**Branchpoint-bridging protein (bpb1), Schizosaccharomyces pombe**

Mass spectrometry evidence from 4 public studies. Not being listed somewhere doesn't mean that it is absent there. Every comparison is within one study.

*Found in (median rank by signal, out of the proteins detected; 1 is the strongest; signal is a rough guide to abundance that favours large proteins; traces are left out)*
• cultured cells: #1500 of 3000 (2 studies, 1500 to 1600)

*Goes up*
• phosphate-free medium for 24 h vs before starvation — Schizosaccharomyces pombe whole-cell lysates — 1.4-fold

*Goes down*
• phosphate starvation for 12 h vs phosphate-replete medium — culture medium of Schizosaccharomyces pombe cells grown in defined synthetic medium for 12 h — 2.3-fold (n=3)